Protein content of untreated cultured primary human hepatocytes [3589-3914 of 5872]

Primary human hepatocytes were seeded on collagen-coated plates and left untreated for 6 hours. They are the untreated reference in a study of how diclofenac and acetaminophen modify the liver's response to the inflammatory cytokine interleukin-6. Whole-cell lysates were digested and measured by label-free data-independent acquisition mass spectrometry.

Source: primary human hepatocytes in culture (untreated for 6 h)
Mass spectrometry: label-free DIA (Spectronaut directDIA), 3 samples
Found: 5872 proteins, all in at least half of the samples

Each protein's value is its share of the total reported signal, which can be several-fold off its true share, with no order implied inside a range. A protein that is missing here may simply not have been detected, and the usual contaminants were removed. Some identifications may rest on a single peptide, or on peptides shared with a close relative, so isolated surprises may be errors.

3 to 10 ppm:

| symbol | name |
| --- | --- |
| ABCD1 | ATP-binding cassette sub-family D member 1 |
| ABHD12 | Lysophosphatidylserine lipase ABHD12 |
| ABHD3 | Phospholipase ABHD3 |
| ABHD5 | 1-acylglycerol-3-phosphate O-acyltransferase ABHD5 |
| AHCTF1 | Protein ELYS |
| AKAP13 | A-kinase anchor protein 13 |
| APOC3 | Apolipoprotein C-III |
| AQP11 | Aquaporin-11 |
| AQR | RNA helicase aquarius |
| ARFGAP1 | ADP-ribosylation factor GTPase-activating protein 1 |
| ARPIN | Arpin |
| ASCC2 | Activating signal cointegrator 1 complex subunit 2 |
| ATG2A | Autophagy-related protein 2 homolog A |
| ATXN2 | Ataxin-2 |
| BCHE | Cholinesterase |
| BLOC1S1 | Biogenesis of lysosome-related organelles complex 1 subunit 1 |
| BLVRA | Biliverdin reductase A |
| BRIX1 | Ribosome biogenesis protein BRX1 homolog |
| C19orf25 | UPF0449 protein C19orf25 |
| C1orf226 | Uncharacterized protein C1orf226 |
| C8G | Complement component C8 gamma chain |
| CAMK1 | Calcium/calmodulin-dependent protein kinase type 1 |
| CCDC12 | Coiled-coil domain-containing protein 12 |
| CCDC136 | Coiled-coil domain-containing protein 136 |
| CCDC9 | Coiled-coil domain-containing protein 9 |
| CCL20 | C-C motif chemokine 20 |
| CD2BP2 | CD2 antigen cytoplasmic tail-binding protein 2 |
| CD82 | CD82 antigen |
| CDC123 | Translation initiation factor eIF2 assembly protein |
| CDC73 | Parafibromin |
| CDH2 | Cadherin-2 |
| CDKN1B | Cyclin-dependent kinase inhibitor 1B |
| CEBPZ | CCAAT/enhancer-binding protein zeta |
| CFHR2 | Complement factor H-related protein 2 |
| CFHR4 | Complement factor H-related protein 4 |
| CGGBP1 | CGG triplet repeat-binding protein 1 |
| CHLSN | Protein cholesin |
| CMTR1 | Cap-specific mRNA (nucleoside-2'-O-)-methyltransferase 1 |
| CNOT2 | CCR4-NOT transcription complex subunit 2 |
| COA7 | Cytochrome c oxidase assembly factor 7 |
| COG1 | Conserved oligomeric Golgi complex subunit 1 |
| COG3 | Conserved oligomeric Golgi complex subunit 3 |
| COMMD10 | COMM domain-containing protein 10 |
| COX15 | Heme A synthase COX15 |
| COX17 | Cytochrome c oxidase copper chaperone |
| CPSF2 | Cleavage and polyadenylation specificity factor subunit 2 |
| CREB1 | Cyclic AMP-responsive element-binding protein 1 |
| CRTAP | Cartilage-associated protein |
| CSNK1D | Casein kinase I isoform delta |
| CXorf38 | Uncharacterized protein CXorf38 |
| DDC | Aromatic-L-amino-acid decarboxylase |
| DDX24 | ATP-dependent RNA helicase DDX24 |
| DDX52 | Probable ATP-dependent RNA helicase DDX52 |
| DHX38 | Pre-mRNA-splicing factor ATP-dependent RNA helicase PRP16 |
| DIO1 | Type I iodothyronine deiodinase |
| DNAJB6 | DnaJ homolog subfamily B member 6 |
| DNAJC13 | DnaJ homolog subfamily C member 13 |
| DNAJC2 | DnaJ homolog subfamily C member 2 |
| DPP8 | Dipeptidyl peptidase 8 |
| DPYSL2 | Dihydropyrimidinase-related protein 2 |
| DST | Dystonin |
| EFR3A | Protein EFR3 homolog A |
| EIF2D | Eukaryotic translation initiation factor 2D |
| EIF4E2 | Eukaryotic translation initiation factor 4E type 2 |
| EMC3 | ER membrane protein complex subunit 3 |
| ENY2 | Transcription and mRNA export factor ENY2 |
| EPB41L2 | Band 4.1-like protein 2 |
| ERO1B | ERO1-like protein beta |
| EXOSC10 | Exosome complex component 10 |
| EXOSC3 | Exosome complex component RRP40 |
| EXOSC7 | Exosome complex component RRP42 |
| EXOSC8 | Exosome complex component RRP43 |
| FAM20A | Pseudokinase FAM20A |
| FAM83H | Protein FAM83H |
| FASTKD2 | FAST kinase domain-containing protein 2, mitochondrial |
| FBXO7 | F-box only protein 7 |
| FETUB | Fetuin-B |
| FMR1 | Fragile X messenger ribonucleoprotein 1 |
| FUOM | Fucose mutarotase |
| FYCO1 | FYVE and coiled-coil domain-containing protein 1 |
| GABARAP | Gamma-aminobutyric acid receptor-associated protein |
| GABARAPL2 | Gamma-aminobutyric acid receptor-associated protein-like 2 |
| GBA1 | Lysosomal acid glucosylceramidase |
| GLOD5 | Glyoxalase domain-containing protein 5 |
| GOLGA4 | Golgin subfamily A member 4 |
| GOLM2 | Protein GOLM2 |
| GOLT1A | Vesicle transport protein GOT1A |
| GOPC | Golgi-associated PDZ and coiled-coil motif-containing protein |
| GPKOW | G-patch domain and KOW motifs-containing protein |
| GPN1 | GPN-loop GTPase 1 |
| GRK2 | Beta-adrenergic receptor kinase 1 |
| GSK3B | Glycogen synthase kinase-3 beta |
| GTF2B | Transcription initiation factor IIB |
| GTPBP6 | Putative GTP-binding protein 6 |
| HAO2 | 2-Hydroxyacid oxidase 2 |
| HDAC2 | Histone deacetylase 2 |
| HECW2 | E3 ubiquitin-protein ligase HECW2 |
| HELZ2 | 3'-5' exoribonuclease HELZ2 |
| HERC4 | Probable E3 ubiquitin-protein ligase HERC4 |
| HGSNAT | Heparan-alpha-glucosaminide N-acetyltransferase |
| HLA-E | HLA class I histocompatibility antigen, alpha chain E |
| HMGA1 | High mobility group protein HMG-I/HMG-Y |
| HNF4A | Hepatocyte nuclear factor 4-alpha |
| HPCAL1 | Hippocalcin-like protein 1 |
| HS1BP3 | HCLS1-binding protein 3 |
| HS6ST2 | Heparan-sulfate 6-O-sulfotransferase 2 |
| HSDL1 | Inactive hydroxysteroid dehydrogenase-like protein 1 |
| HTATSF1 | 17S U2 SnRNP complex component HTATSF1 |
| IGBP1 | Immunoglobulin-binding protein 1 |
| IGFALS | Insulin-like growth factor-binding protein complex acid labile subunit |
| IGSF8 | Immunoglobulin superfamily member 8 |
| INPP5K | Inositol polyphosphate 5-phosphatase K |
| INSR | Insulin receptor |
| IREB2 | Iron-responsive element-binding protein 2 |
| ITCH | E3 ubiquitin-protein ligase Itchy homolog |
| ITIH3 | Inter-alpha-trypsin inhibitor heavy chain H3 |
| ITPR1 | Inositol 1,4,5-trisphosphate-gated calcium channel ITPR1 |
| KANK2 | KN motif and ankyrin repeat domain-containing protein 2 |
| KIF14 | Kinesin-like protein KIF14 |
| KRAS | GTPase KRas |
| KRI1 | Protein KRI1 homolog |
| KTI12 | Protein KTI12 homolog |
| LAMTOR2 | Ragulator complex protein LAMTOR2 |
| LARP4B | La-related protein 4B |
| LAS1L | Ribosomal biogenesis protein LAS1L |
| LIG3 | DNA ligase 3 |
| LIMD1 | LIM domain-containing protein 1 |
| LIME1 | Lck-interacting transmembrane adapter 1 |
| LSM14A | Protein LSM14 homolog A |
| LSM8 | U6 snRNA-associated Sm-like protein LSm8 |
| LTN1 | E3 ubiquitin-protein ligase listerin |
| LYRM7 | Complex III assembly factor LYRM7 |
| LZTFL1 | Leucine zipper transcription factor-like protein 1 |
| MACO1 | Macoilin |
| MACROH2A2 | Core histone macro-H2A.2 |
| MAGI1 | Membrane-associated guanylate kinase, WW and PDZ domain-containing protein 1 |
| MAP1S | Microtubule-associated protein 1S |
| MAP4K4 | Mitogen-activated protein kinase kinase kinase kinase 4 |
| MAPRE2 | Microtubule-associated protein RP/EB family member 2 |
| MARK3 | MAP/microtubule affinity-regulating kinase 3 |
| MCUR1 | Mitochondrial calcium uniporter regulator 1 |
| MEP1A | Meprin A subunit alpha |
| MET | Hepatocyte growth factor receptor |
| METTL2B | tRNA N(3)-cytidine methyltransferase METTL2B |
| MOCS2 | Molybdopterin synthase catalytic subunit |
| MPRIP | Myosin phosphatase Rho-interacting protein |
| MRE11 | Double-strand break repair protein MRE11 |
| MRGBP | MRG/MORF4L-binding protein |
| MRPL11 | Large ribosomal subunit protein uL11m |
| MRPL2 | Large ribosomal subunit protein uL2m |
| MRPL27 | Large ribosomal subunit protein bL27m |
| MRPL43 | Large ribosomal subunit protein mL43 |
| MRPL44 | Large ribosomal subunit protein mL44 |
| MRPS15 | Small ribosomal subunit protein uS15m |
| MTFR1L | Mitochondrial fission regulator 1-like |
| NDUFAF4 | NADH dehydrogenase [ubiquinone] 1 alpha subcomplex assembly factor 4 |
| NECAP1 | Adaptin ear-binding coat-associated protein 1 |
| NEK7 | Serine/threonine-protein kinase Nek7 |
| NGLY1 | Peptide-N(4)-(N-acetyl-beta-glucosaminyl)asparagine amidase |
| NIFK | MKI67 FHA domain-interacting nucleolar phosphoprotein |
| NIP7 | 60S ribosome subunit biogenesis protein NIP7 homolog |
| NLE1 | Notchless protein homolog 1 |
| NOC4L | Nucleolar complex protein 4 homolog |
| NOP14 | Nucleolar protein 14 |
| NOTCH2 | Neurogenic locus notch homolog protein 2 |
| NPC1 | NPC intracellular cholesterol transporter 1 |
| NPEPL1 | Probable aminopeptidase NPEPL1 |
| NRBP2 | Nuclear receptor-binding protein 2 |
| NSUN4 | 5-cytosine rRNA methyltransferase NSUN4 |
| NUB1 | NEDD8 ultimate buster 1 |
| NUDT4 | Diphosphoinositol polyphosphate phosphohydrolase 2 |
| NUP85 | Nuclear pore complex protein Nup85 |
| OAS2 | 2'-5'-oligoadenylate synthase 2 |
| OAS3 | 2'-5'-oligoadenylate synthase 3 |
| OGFOD1 | Prolyl 3-hydroxylase OGFOD1 |
| ORMDL2 | ORM1-like protein 2 |
| P2RX4 | P2X purinoceptor 4 |
| PAK1IP1 | p21-activated protein kinase-interacting protein 1 |
| PAN2 | PAN2-PAN3 deadenylation complex catalytic subunit PAN2 |
| PAPSS1 | Bifunctional 3'-phosphoadenosine 5'-phosphosulfate synthase 1 |
| PARL | Presenilin-associated rhomboid-like protein, mitochondrial |
| PCM1 | Pericentriolar material 1 protein |
| PCMTD1 | Protein-L-isoaspartate O-methyltransferase domain-containing protein 1 |
| PDCL3 | Phosducin-like protein 3 |
| PDS5A | Sister chromatid cohesion protein PDS5 homolog A |
| PDS5B | Sister chromatid cohesion protein PDS5 homolog B |
| PDSS2 | All trans-polyprenyl-diphosphate synthase PDSS2 |
| PEAR1 | Platelet endothelial aggregation receptor 1 |
| PEF1 | Peflin |
| PET100 | Protein PET100 homolog, mitochondrial |
| PEX1 | Peroxisomal ATPase PEX1 |
| PHAX | Phosphorylated adapter RNA export protein |
| PHPT1 | 14 kDa phosphohistidine phosphatase |
| PIK3C3 | Phosphatidylinositol 3-kinase catalytic subunit type 3 |
| PIK3R1 | Phosphatidylinositol 3-kinase regulatory subunit alpha |
| PITPNC1 | Cytoplasmic phosphatidylinositol transfer protein 1 |
| PLBD2 | Putative phospholipase B-like 2 |
| PNKP | Bifunctional polynucleotide phosphatase/kinase |
| POFUT2 | GDP-fucose protein O-fucosyltransferase 2 |
| POGLUT1 | Protein O-glucosyltransferase 1 |
| POLR2L | DNA-directed RNA polymerases I, II, and III subunit RPABC5 |
| POP1 | Ribonucleases P/MRP protein subunit POP1 |
| PPFIBP1 | Liprin-beta-1 |
| PPIG | Peptidyl-prolyl cis-trans isomerase G |
| PPP2R5E | Serine/threonine-protein phosphatase 2A 56 kDa regulatory subunit epsilon isoform |
| PROC | Vitamin K-dependent protein C |
| PRRC2A | Protein PRRC2A |
| PRUNE1 | Exopolyphosphatase PRUNE1 |
| PSMG2 | Proteasome assembly chaperone 2 |
| PTP4A2 | Protein tyrosine phosphatase type IVA 2 |
| PTPN23 | Tyrosine-protein phosphatase non-receptor type 23 |
| PUM1 | Pumilio homolog 1 |
| PUM3 | Pumilio homolog 3 |
| PURB | Transcriptional regulator protein Pur-beta |
| PWP1 | Periodic tryptophan protein 1 homolog |
| PWP2 | Periodic tryptophan protein 2 homolog |
| RAB8B | Ras-related protein Rab-8B |
| RAI14 | Ankycorbin |
| RBBP5 | Retinoblastoma-binding protein 5 |
| RBM42 | RNA-binding protein 42 |
| RBMXL1 | RNA binding motif protein, X-linked-like-1 |
| REEP3 | Receptor expression-enhancing protein 3 |
| REPS1 | RalBP1-associated Eps domain-containing protein 1 |
| RFTN1 | Raftlin |
| RHBDD1 | Rhomboid-related protein 4 |
| RHOD | Rho-related GTP-binding protein RhoD |
| RING1 | E3 ubiquitin-protein ligase RING1 |
| RNF113A | E3 ubiquitin-protein ligase RNF113A |
| RNF25 | E3 ubiquitin-protein ligase RNF25 |
| RPF1 | Ribosome production factor 1 |
| RPF2 | Ribosome production factor 2 homolog |
| RPP30 | Ribonuclease P protein subunit p30 |
| RRAGC | Ras-related GTP-binding protein C |
| RRP8 | Ribosomal RNA-processing protein 8 |
| RTF1 | RNA polymerase-associated protein RTF1 homolog |
| RWDD4 | RWD domain-containing protein 4 |
| SCAF4 | SR-related and CTD-associated factor 4 |
| SCYL2 | SCY1-like protein 2 |
| SDF2 | Stromal cell-derived factor 2 |
| SETD3 | Actin-histidine N-methyltransferase |
| SH3GLB2 | Endophilin-B2 |
| SIN3A | Paired amphipathic helix protein Sin3a |
| SLC12A4 | Solute carrier family 12 member 4 |
| SLC25A25 | Mitochondrial adenyl nucleotide antiporter SLC25A25 |
| SLC27A1 | Long-chain fatty acid transport protein 1 |
| SLC30A10 | Calcium/manganese antiporter SLC30A10 |
| SLC38A10 | Solute carrier family 38 member 10 |
| SLC38A2 | Sodium-coupled neutral amino acid symporter 2 |
| SLC4A1AP | Kanadaptin |
| SLC7A2 | Cationic amino acid transporter 2 |
| SLFN5 | Schlafen family member 5 |
| SMAD1 | Mothers against decapentaplegic homolog 1 |
| SMARCC1 | SWI/SNF complex subunit SMARCC1 |
| SMNDC1 | Survival of motor neuron-related-splicing factor 30 |
| SMPD1 | Sphingomyelin phosphodiesterase |
| SNAPIN | SNARE-associated protein Snapin |
| SNRPF | Small nuclear ribonucleoprotein F |
| SNTB2 | Beta-2-syntrophin |
| SP100 | Nuclear autoantigen Sp-100 |
| SPTLC1 | Serine palmitoyltransferase 1 |
| SRPK1 | SRSF protein kinase 1 |
| ST3GAL6 | Type 2 lactosamine alpha-2,3-sialyltransferase |
| STAG2 | Cohesin subunit SA-2 |
| STAM2 | Signal transducing adapter molecule 2 |
| STAP2 | Signal-transducing adaptor protein 2 |
| STK38 | Serine/threonine-protein kinase 38 |
| STRN4 | Striatin-4 |
| STS | Steryl-sulfatase |
| STX17 | Syntaxin-17 |
| STX8 | Syntaxin-8 |
| SUMF1 | Formylglycine-generating enzyme |
| SYAP1 | Synapse-associated protein 1 |
| TAOK1 | Serine/threonine-protein kinase TAO1 |
| TAP2 | Antigen peptide transporter 2 |
| TBC1D10A | TBC1 domain family member 10A |
| TBC1D23 | TBC1 domain family member 23 |
| TBC1D2B | TBC1 domain family member 2B |
| TBCD | Tubulin-specific chaperone D |
| TBCE | Tubulin-specific chaperone E |
| TBK1 | Serine/threonine-protein kinase TBK1 |
| TBL1XR1 | F-box-like/WD repeat-containing protein TBL1XR1 |
| TBL3 | Transducin beta-like protein 3 |
| TCAF1 | TRPM8 channel-associated factor 1 |
| THNSL2 | Threonine synthase-like 2 |
| THOC1 | THO complex subunit 1 |
| THOC2 | THO complex subunit 2 |
| TLR2 | Toll-like receptor 2 |
| TMBIM1 | Protein lifeguard 3 |
| TMEM19 | Transmembrane protein 19 |
| TMEM209 | Transmembrane protein 209 |
| TMEM38B | Trimeric intracellular cation channel type B |
| TMEM41B | Transmembrane protein 41B |
| TOM1L1 | TOM1-like protein 1 |
| TP53I3 | Quinone oxidoreductase PIG3 |
| TPM1 | Tropomyosin alpha-1 chain |
| TPST2 | Protein-tyrosine sulfotransferase 2 |
| TRABD | TraB domain-containing protein |
| TRAPPC11 | Trafficking protein particle complex subunit 11 |
| TRIP11 | Thyroid receptor-interacting protein 11 |
| TRIR | Telomerase RNA component interacting RNase |
| TUBGCP2 | Gamma-tubulin complex component 2 |
| TXNDC11 | Thioredoxin domain-containing protein 11 |
| TXNRD3 | Thioredoxin reductase 3 |
| UBE2G1 | Ubiquitin-conjugating enzyme E2 G1 |
| UPP1 | Uridine phosphorylase 1 |
| UQCC1 | Ubiquinol-cytochrome c reductase complex assembly factor 1 |
| USP24 | Ubiquitin carboxyl-terminal hydrolase 24 |
| USP8 | Ubiquitin carboxyl-terminal hydrolase 8 |
| UXS1 | UDP-glucuronic acid decarboxylase 1 |
| VARS2 | Valine--tRNA ligase, mitochondrial |
| VCPIP1 | Deubiquitinating protein VCPIP1 |
| VPS16 | Vacuolar protein sorting-associated protein 16 homolog |
| VPS26C | Vacuolar protein sorting-associated protein 26C |
| VPS28 | Vacuolar protein sorting-associated protein 28 homolog |
| VSNL1 | Visinin-like protein 1 |
| WASHC2A | WASH complex subunit 2A |
| WDR11 | WD repeat-containing protein 11 |
| WDR45B | WD repeat domain phosphoinositide-interacting protein 3 |
| WDR82 | WD repeat-containing protein 82 |
| WDR91 | WD repeat-containing protein 91 |
| XRCC1 | DNA repair protein XRCC1 |
| YIPF6 | Protein YIPF6 |
| YLPM1 | YLP motif-containing protein 1 |
| YTHDF2 | YTH domain-containing family protein 2 |
| YY1 | Transcriptional repressor protein YY1 |
| ZC3H14 | Zinc finger CCCH domain-containing protein 14 |